# Mus musculus Cell adhesion molecule 1 (Cadm1) [Q8R5M8]

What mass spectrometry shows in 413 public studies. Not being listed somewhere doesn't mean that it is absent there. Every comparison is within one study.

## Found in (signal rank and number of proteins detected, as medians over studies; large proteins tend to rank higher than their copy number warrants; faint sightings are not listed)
neural retina  #270 of 6200 (2 studies, 200 to 340)
retina  #330 of 3000 (16 studies, middle half 210 to 520)
mast cells  #500 of 6600 (1 study)
cerebrospinal fluid  #220 of 1100 (7 studies, 180 to 380)
podocytes  #750 of 7400 (1 study)
hypothalamus  #600 of 3900 (9 studies, middle half 510 to 640)
cerebral cortex  #660 of 4500 (15 studies, middle half 570 to 930)
KP-1 cells  #600 of 3600 (1 study)
lens  #550 of 3100 (2 studies, 460 to 630)
hippocampus  #710 of 4100 (44 studies, middle half 580 to 1000)
corpus callosum  #810 of 5100 (2 studies, 730 to 900)
blood plasma  #570 of 2400 (1 study)
medial prefrontal cortex  #580 of 2400 (1 study)
rod photoreceptors  #380 of 1100 (1 study)
cortex  #620 of 2500 (5 studies, 390 to 750)
pancreatic cancer cells  #1100 of 7100 (1 study)
IMG microglial cells  #1100 of 7700 (2 studies, 820 to 1400)
frontal cortex  #840 of 4200 (3 studies, 630 to 2300)
brain  #860 of 4400 (46 studies, middle half 630 to 1300)
cultured hippocampal neurons  #910 of 4400 (1 study)
lens fiber cells  #680 of 2300 (1 study)
lung  #1100 of 5700 (19 studies, middle half 890 to 1700)
GT1-7 cells  #870 of 3700 (1 study)
nucleus accumbens  #600 of 1700 (4 studies, 410 to 960)
Neuro-2a cells  #1200 of 6900 (3 studies, 640 to 2200)
KPK cells  #880 of 3700 (1 study)
dentate gyrus  #900 of 3800 (2 studies, 690 to 1100)
caudate putamen  #590 of 1500 (1 study)
hippocampal neurons  #1300 of 7300 (2 studies, 1200 to 1400)
medial forebrain bundle  #600 of 1500 (1 study)
cortical neurons  #1100 of 4800 (8 studies, middle half 930 to 2100)
striatum  #1100 of 5200 (8 studies, middle half 820 to 1500)
ventral tegmental area  #910 of 3200 (1 study)
forebrain  #680 of 1800 (1 study)
brainstem  #1100 of 5000 (2 studies, 1000 to 1300)
prefrontal cortex  #1200 of 5100 (3 studies, 630 to 1200)
suprachiasmatic nucleus  #660 of 1500 (1 study)
ventral mesencephalon  #660 of 1500 (1 study)
thalamus  #1200 of 5200 (2 studies, 780 to 1700)
peritoneal mast cells  #1200 of 4700 (1 study)
testis  #1300 of 5500 (8 studies, middle half 1100 to 1500)
muscle stem cells  #1500 of 6900 (1 study)
cortical cultures  #620 of 1100 (1 study)
embryo head  #1600 of 7400 (1 study)
embryonic cerebral cortex  #1500 of 6200 (2 studies, 1300 to 1600)
bronchoalveolar lavage fluid  #820 of 1900 (2 studies, 550 to 1100)
circle of Willis  #1300 of 4000 (1 study)
hippocampal CA pyramidal cell layer  #1200 of 3800 (1 study)
splenic red pulp macrophages  #1600 of 6400 (1 study)
RAW264.7 cells  #1500 of 5300 (3 studies, 1400 to 3500)
spinal cord  #1500 of 5300 (2 studies, 1500 to 1600)
neural stem cells  #1700 of 6000 (2 studies, 1500 to 1800)
cortico-hippocampal neurons  #1300 of 3800 (1 study)
dentate gyrus granule cell layer  #1300 of 3700 (1 study)
cerebellum  #1600 of 5500 (9 studies, middle half 1200 to 1800)
RAW264.7 cells (Mus musculus with Streptococcus suis)  #1200 of 2800 (1 study)
bone marrow-derived macrophages  #1700 of 5600 (6 studies, 1400 to 3700)
somites  #1900 of 7500 (1 study)
J774A.1 cells  #1700 of 5900 (1 study)
microglia  #1700 of 5800 (4 studies, 1400 to 3600)
dorsal root ganglion  #2100 of 7900 (3 studies, 1800 to 2200)
renal proximal tubule cells  #1100 of 2000 (1 study)
sciatic nerve  #1900 of 6400 (5 studies, 1400 to 2900)
MutuDC cells  #2000 of 6400 (1 study)
neuroblastoma tumor  #2300 of 8200 (2 studies, 1300 to 3400)
mini-oocytes  #2000 of 6000 (1 study)
anterior presomitic mesoderm  #2300 of 7500 (1 study)
mixed forebrain culture  #1500 of 3300 (1 study)
cerebral microvessels  #1300 of 2300 (1 study)
fibroblasts  #1900 of 4800 (1 study)
lung tumor  #2000 of 5000 (2 studies, 1600 to 2300)
motor cortex  #1300 of 2100 (1 study)
N9 microglia  #2300 of 6300 (1 study)
RIL-175 cells  #1300 of 1900 (1 study)
full-grown oocytes  #1600 of 3200 (2 studies, 1400 to 1900)
immortalized bone marrow-derived macrophages  #2200 of 5600 (2 studies, 2000 to 2400)
posterior presomitic mesoderm  #2600 of 7400 (1 study)
spermatogonia  #2000 of 4600 (1 study)
olfactory bulb  #2100 of 4800 (2 studies, 1400 to 2700)
C2C12 cells  #2600 of 7200 (1 study)
head  #2400 of 5800 (1 study)
calvaria  #2100 of 4600 (1 study)
muscle  #1900 of 3500 (1 study)
MIN6 cells  #2400 of 5600 (2 studies, 1600 to 3100)
hepatocytes  #2600 of 6600 (3 studies, 360 to 3900)
hepatoma cells  #3100 of 8600 (1 study)
AML12 cells  #2100 of 4100 (3 studies, 1900 to 2500)
oocytes  #2300 of 4700 (2 studies, 1600 to 3000)
kidney  #2700 of 6300 (12 studies, middle half 2200 to 3200)
Hepa 1-6 cells  #2700 of 6100 (2 studies, 790 to 4500)
peripheral nerve  #1900 of 2900 (1 study)
BV-2 cells  #2800 of 6200 (3 studies, 2200 to 4600)
gonadal white adipocytes  #3100 of 7600 (1 study)
intestine  #3200 of 7800 (2 studies, 2400 to 4000)
mIMCD3 cells  #2700 of 5400 (1 study)
LM3 cells  #2800 of 5800 (1 study)
cancer-associated fibroblasts  #2800 of 5500 (1 study)
small cell lung cancer cells  #2800 of 5700 (1 study)
hematopoietic progenitor cells  #3100 of 6600 (1 study)
B16 cells  #2900 of 5600 (1 study)
embryo  #3000 of 5700 (1 study)
liver  #2900 of 5500 (47 studies, middle half 2400 to 3400)
astrocytes  #3300 of 6800 (2 studies, 2600 to 3900)
neocortex  #2900 of 5100 (1 study)
MEF cells  #2900 of 5100 (1 study)
pancreas  #3500 of 7400 (2 studies, 2100 to 4900)
pancreatic epithelial cells  #3000 of 5400 (1 study)
pluripotent stem cells  #3500 of 7000 (1 study)
NCU10K cells  #2500 of 3600 (1 study)
embryonic fibroblasts  #3700 of 7900 (2 studies, 3500 to 3900)
CD8+ T cells  #3700 of 7700 (2 studies, 2400 to 4900)
stomach  #3700 of 7700 (3 studies, 3300 to 4300)
hippocampal graft (Homo sapiens with Mus musculus)  #3800 of 7600 (1 study)
NSC-34 cells  #3500 of 6300 (1 study)
embryonic stem cells  #3600 of 6600 (8 studies, middle half 2800 to 3900)
jejunum  #3900 of 7600 (2 studies, 3000 to 4700)
large intestine  #3800 of 7300 (1 study)
round spermatids  #3500 of 6100 (2 studies, 2500 to 4400)
colon  #4300 of 9400 (2 studies, 3500 to 5200)
spleen  #4100 of 8200 (6 studies, 3100 to 4500)
colon epithelial cells  #3100 of 4700 (1 study)
cortical neurons (Mus musculus with West Nile virus)  #3200 of 4800 (1 study)
iKras PDAC cells  #3300 of 5100 (1 study)
cortical astrocytes  #3700 of 6500 (1 study)
gastruloids  #3400 of 5000 (1 study)
primary neurons  #4700 of 9200 (1 study)
kidney tubules  #3800 of 6100 (2 studies, 3700 to 3900)
immortalized macrophages  #3400 of 4900 (1 study)
ovary  #4500 of 7900 (1 study)
spermatocytes  #4300 of 7000 (1 study)
cultured microglia  #4400 of 7000 (1 study)
CGR8 cells  #4200 of 6000 (1 study)
small intestine  #4500 of 6900 (1 study)
paw skin  #4600 of 6900 (2 studies, 4500 to 4800)
thymus  #5100 of 7900 (2 studies, 4900 to 5200)
spinal cord stem cell cultures  #5300 of 7700 (1 study)

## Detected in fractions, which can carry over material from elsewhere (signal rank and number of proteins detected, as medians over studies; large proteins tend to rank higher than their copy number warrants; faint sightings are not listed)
embryonic fibroblasts, cell surface  #20 of 570 (1 study)
pancreatic cancer cells, cell surface  #27 of 590 (1 study)
embryonic stem cells, cell surface  #44 of 1000 (1 study)
retina outer nuclear layer, outer nuclear layer  #97 of 3200 (1 study)
retina, membranes  #200 of 2600 (2 studies, 62 to 350)
splenic dendritic cells, plasma membrane  #190 of 1400 (1 study)
GT1-7 cells, mitochondria  #340 of 3400 (1 study)
GT1-7 cells, light organelle pellet  #370 of 3500 (1 study)
bone marrow-derived macrophages, phagosomes  #330 of 2100 (1 study)
synaptosomes  #410 of 3000 (1 study)
cerebral cortex, synaptoneurosomes  #560 of 5500 (2 studies, 460 to 670)
hippocampus, P2 membrane fraction  #410 of 2900 (1 study)
9091 pancreatic cancer cells, culture medium  #410 of 2700 (1 study)
striatum, synaptosomes  #520 of 4300 (2 studies, 160 to 880)
8661 pancreatic cancer cells, culture medium  #410 of 2600 (1 study)
hippocampus, synaptic membranes  #440 of 2900 (1 study)
brain, synaptoneurosomes  #550 of 4300 (1 study)
hippocampus, FACS-sorted mossy fiber synaptosomes  #420 of 2400 (1 study)
brain, membranes  #560 of 3900 (3 studies, 510 to 760)
RAW264.7 cells, phagosomes  #480 of 2800 (1 study)
prefrontal cortex, synaptic membranes  #510 of 3100 (1 study)
hippocampus, synaptosomes  #580 of 3900 (6 studies, 190 to 940)
cerebral cortex, synaptosomes  #780 of 6400 (2 studies, 610 to 940)
lung, nuclear extract  #880 of 7400 (1 study)
striatum, synaptic membranes  #530 of 2700 (2 studies, 370 to 700)
forebrain, integral membranes  #470 of 1900 (1 study)
B16-F1 cells, extracellular vesicles  #410 of 1500 (1 study)
brain, synaptic vesicles  #660 of 3100 (1 study)
brain, extracellular vesicles  #670 of 2900 (2 studies, 510 to 830)
retina photoreceptor segments, photoreceptor segments  #730 of 3000 (1 study)
brain, mitochondria  #690 of 2700 (2 studies, 580 to 800)
pancreatic cancer cells, culture medium  #730 of 2800 (1 study)
cerebral cortex, cytosol  #1300 of 8200 (1 study)
lung, extracellular vesicles  #780 of 2600 (1 study)
frontal cortex, synaptosomes  #820 of 2800 (1 study)
brain and spinal cord, myelin  #1000 of 4400 (1 study)
J774 macrophages, light membranes  #900 of 3100 (1 study)
hippocampus, cytosol  #1900 of 7800 (1 study)
brain microvessels, microvascular fragments  #2700 of 9100 (1 study)

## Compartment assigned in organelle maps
plasma membrane  cortical neurons, E14TG2a cells

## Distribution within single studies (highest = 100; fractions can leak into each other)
brain 100, kidney 27, liver 18
lung 100
cerebral cortex 100, hippocampus 81, cerebellum 43
brain 100, liver 26, kidney 26
brain 100, lung 40, liver 12, kidney 8, down to bone marrow 3
dorsal spinal cord 100, sciatic nerve 84, dorsal root ganglion 66, paw skin 17
fractions of neural stem cells: nucleus 100, whole 39, cytosol 23
hippocampus 100, frontal cortex 99, septum 82, striatum 82, down to cerebellum 26

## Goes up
adenine-induced chronic kidney disease vs control diet, both vehicle-treated — blood serum of adult male C57BL/6JCrl mice — quantified only in CKD vehicle (n=5)
Compound 27 Elovl1 inhibitor (7 days) vs vehicle — membrane fraction of bone marrow cells from INR leukemic mice co-cultured with bone marrow endothelial cells — 3-fold (n=3)
120 h vs 0 h — mouse embryonic stem cell-derived gastruloids — 2.1-fold (n=3)
96 h vs 0 h — mouse embryonic stem cell-derived gastruloids — 2.2-fold (n=3)
LPS (6 h) vs untreated — immortalized mouse macrophages (wild type) — 4.9-fold (n=3)
LPS (24 h) vs untreated — immortalized mouse macrophages (wild type) — 4.1-fold (n=3)
LPS (6 h) vs untreated, in MARCKS knockout cells — immortalized mouse macrophages with CRISPR MARCKS knockout — 3.2-fold (n=3)
LPS (24 h) vs untreated, in MARCKS knockout cells — immortalized mouse macrophages with CRISPR MARCKS knockout — 2.8-fold (n=3)
Foxn1 overexpression vs GFP control, both in normoxia — cultured mouse keratinocytes co-cultured with dermal fibroblasts — 1.9-fold
Foxn1 overexpression vs GFP control, both in hypoxia — cultured mouse keratinocytes co-cultured with dermal fibroblasts — 1.9-fold
30% caloric restriction vs ad libitum feeding, both with vehicle — kidney of adult male C57Bl6 mice — quantified only in restriction + vehicle (n=5)
advanced NASH (fibrotic) vs normal — liver of mice — 1.6-fold (n=8)
long-acting glucagon analogue vs vehicle, chow diet — liver of mice — 2.4-fold (n=4)
IgE and IL-4 vs untreated — cultured primary mouse mast cells — 1.8-fold (n=4)
osmotic stress (sucrose 450 mosm/L, 24 h) vs control medium, both mock transfected — mouse embryonic fibroblast (MEF) cells — 1.6-fold (n=5)
osmotic stress (sucrose 450 mosm/L, 24 h) vs control medium, both Bpgm knockdown — mouse embryonic fibroblast (MEF) cells — 2.2-fold (n=5)
APP NL-G-F knock-in vs wild type, 12 months old — CD11b-positive microglia isolated from cerebrum of mice — 2.2-fold (n=3)
bafilomycin A1 vs mock — MutuDC dendritic cell line from mouse — 1.9-fold (n=3)
postnatal day 15 vs day 10 — oocytes isolated from mouse ovaries — 1.6-fold (n=6)
DMXAA (4 h) vs DMSO — serum-free conditioned medium of mouse RAW264.7 macrophage cells — 1.5-fold (n=3)
IFN-γ activation vs resting — phagosomes isolated from RAW264.7 mouse macrophages — 1.8-fold (n=3)
round spermatids vs late diplotene spermatocytes — sorted male germ cells from mouse testis — 3.5-fold (n=3)
cligosiban vs vehicle gel, both with imiquimod — back skin of adult mice — 1.6-fold (n=6)
anti-IL-17RA antibody vs vehicle gel, both with imiquimod — back skin of adult mice — 1.6-fold (n=6)
zygotene vs leptotene spermatocytes — sorted male germ cells from mouse testis — 3-fold (n=3)
4 weeks vs 1 week of age — spleen of C57BL/6J mice — 1.8-fold (n=10)
Marchf1 knockout vs wild type — splenic dendritic cells of mice — 2.5-fold (n=2)

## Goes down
TLR9 ligand added vs none, in wild-type B cells stimulated with anti-IgM and anti-CD40 — splenic CD23+ B cells from mice, purified and stimulated in vitro — 12-fold (n=4)
TLR9 ligand added vs none, in Rock1 knockout B cells stimulated with anti-IgM and anti-CD40 — splenic CD23+ B cells from mice, purified and stimulated in vitro — 7.1-fold (n=4)
LPS (10 ng/ml, 24 h) vs untreated — bone marrow-derived macrophages differentiated in vitro with M-CSF from C57BL/6J mice — 3.8-fold (n=4)
Psme3 siRNA vs control luciferase siRNA — mouse C2C12 myoblast cells — 1.6-fold (n=2)
APP transgenic vs wild type, both vehicle-treated — cortical membrane fraction of female B6C3F1/J mice, reconstituted in peptidiscs — 1.7-fold (n=3)
cyclopiazonic acid (36 h) vs untreated — cranial motor neurons induced from mouse embryonic stem cells — 1.5-fold (n=2)
LPS (24 h) vs untreated, in wild type cells — immortalized adult-derived mouse microglial (IMG) cells — 1.6-fold (n=3)
LPS (24 h) vs untreated, in Kdm5b knockout cells — immortalized adult-derived mouse microglial (IMG) cells — 1.9-fold (n=3)
postnatal day 30 vs postnatal day 1, wild type — whole lenses of postnatal day 30 C57BL/6J mice vs whole lenses of postnatal day 1 C57BL/6J mice — 1.5-fold (n=3)
bleomycin vs saline, in Vcan heterozygous mice — lung tissue of mice — 1.6-fold (n=3)
Neisseria OMVs (50 µg/mL, 24 h) vs PBS — mouse macrophages in culture — 3.2-fold (n=3)
IgE and IL-33 vs untreated — cultured primary mouse mast cells — 1.7-fold (n=4)
IgE, IL-4 and IL-33 vs untreated — cultured primary mouse mast cells — 1.6-fold (n=4)
CpG vs mock — MutuDC dendritic cell line from mouse — 2.4-fold (n=3)
Mettl9 knockout vs wild type — neural stem cells differentiated in culture from mouse E14 embryonic stem cells — 1.7-fold (n=3)
postnatal day 21 vs day 15 — oocytes isolated from mouse ovaries — 2.3-fold (n=6)
24 h 2D culture of primary hepatocytes vs whole liver — primary hepatocytes isolated from liver of adult male C57BL/6NTac mice and 2D-cultured vs liver of adult male C57BL/6NTac mice — 4.2-fold (n=8)
IFN-γ and LPS (24 h) vs untreated — mouse RAW264.7 macrophage cell line — 4.5-fold (n=3, technical repeats)
rd10 retinal degeneration vs wild type — retinas of young adult C57BL/6J mice raised in the dark until P28 then in cyclic light — 1.7-fold (n=6)
imiquimod with vehicle gel vs vehicle gel only — back skin of adult mice — 1.5-fold (n=6)

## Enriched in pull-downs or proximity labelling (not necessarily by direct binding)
Advillin-Cre TurboID vs Cre-negative control, both given biotin water — streptavidin pull-downs from L3-L5 dorsal root ganglia of adult mice fed biotin water — quantified only in TurboID neurons (n=8)
anti-IgLON5 antibody-induced IgLON5 cluster proximity labeling vs control IgG labeling — primary hippocampal neurons from wild-type neonatal mice cultured to DIV12, biotinylated by antibody-guided proximity labeling — 16-fold (n=4)
anti-α5 IP vs anti-Gria2/3 control IP — immunoprecipitates from mouse hippocampus extract — 2.1-fold (n=4)
Advillin-Cre TurboID vs Cre-negative control, both given biotin water — streptavidin pull-downs from plantar paw skin of adult mice fed biotin water — quantified only in TurboID peripheral terminals (n=9)

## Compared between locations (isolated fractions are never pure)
brain capillary fraction vs whole brain lysate — Mus musculus — 5.3-fold lower (n=4)
isolated brain endothelial cells vs full brain tissue — Mus musculus — 27-fold lower (n=4)
cerebellum vs hippocampus, males — Mus musculus synaptic membranes — 3.1-fold lower (n=4)
cerebellum vs frontal cortex — Mus musculus — 3.7-fold lower (n=8)
dorsal spinal cord vs dorsal root ganglia — Mus musculus — 1.5-fold higher (n=6)
RFP-positive vs reporter-negative cells — FACS-sorted cells from mouse embryonic stem cell-derived gastruloids — 1.6-fold higher (n=3)
kidney vs brain — Mus musculus — 3.8-fold lower (n=2)
kidney vs brain — Mus musculus — 3.9-fold lower (n=2)
kidney vs liver, ZT7 — Mus musculus nuclear extract — 2.4-fold higher (n=3)
liver vs brain — Mus musculus — 5.7-fold lower (n=2)
liver vs brain — Mus musculus — 3.9-fold lower (n=2)
lung vs kidney — Mus musculus — quantified only in lung (n=3)
lung vs liver, ZT7 — Mus musculus nuclear extract — 14-fold higher (n=3)
lung vs liver, ZT10 — Mus musculus nuclear extract — 9.7-fold higher (n=3)
nucleus vs whole cell input — mouse neural stem cells — 2.3-fold higher (n=4)
nucleus vs cytosol — mouse neural stem cells — 4.3-fold higher (n=4)
sorted mast cells vs total peritoneal exudate cells — Mus musculus — 9.7-fold higher (n=6)
outer nuclear layer vs photoreceptor segments, in control mice — Mus musculus — 11-fold higher (n=6)

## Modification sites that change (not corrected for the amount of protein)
Y454 phosphotyrosine (Q8R5M8): Fgfr2 lacking exon 18 vs full-length Fgfr2 — mouse NMuMG mammary epithelial cells stably expressing the indicated construct — 2.9-fold higher (n=3)